Nuclear receptor subfamily 5 group A member 2 (Nr5a2) in Mus musculus

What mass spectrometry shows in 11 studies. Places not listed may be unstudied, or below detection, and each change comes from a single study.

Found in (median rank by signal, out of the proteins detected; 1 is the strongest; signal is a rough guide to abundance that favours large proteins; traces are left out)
• embryonic stem cells  #4000 of 7200 (3 studies, 2200 to 4900)
• ovary  #4300 of 7900 (1 study)

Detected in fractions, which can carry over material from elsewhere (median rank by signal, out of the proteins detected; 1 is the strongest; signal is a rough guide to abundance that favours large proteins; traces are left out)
• embryonic stem cells, chromatin  #2000 of 7900 (1 study)

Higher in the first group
• late 2-cell embryo vs late 1-cell embryo — mouse oocytes and preimplantation embryos — quantified only in late 2-cell (n=3)

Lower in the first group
• 48 h of epiblast-like cell induction vs untreated — mouse embryonic stem cells (E14TG2a) differentiated towards epiblast-like cells — quantified only in 0 min (n=4)

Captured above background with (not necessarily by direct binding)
• H3K9me3-targeted ProtA-Turbo vs IgG-targeted control, in Suv39h wild-type cells — streptavidin pull-downs after antibody-targeted ProtA-Turbo biotinylation in mouse embryonic stem cells — 2.9x (n=2)
• anti-ESRRB IP vs control antibody IP, asynchronous cells — control-antibody and anti-ESRRB chromatin immunoprecipitates from crosslinked mouse E14 embryonic stem cells — quantified only in Asyn ESRRB IP (n=3)
• PROX1 pull-down vs control IgG — anti-PROX1 and control IgG chromatin pull-downs from crosslinked nuclear extracts of liver of adult C57BL/6N mice — quantified only in PROX1 (n=4)
• Foxl2 ChIP-SICAP vs no-antibody control — ovaries of adult mice, chromatin pull-downs — quantified only in Foxl2 ChIP (n=2)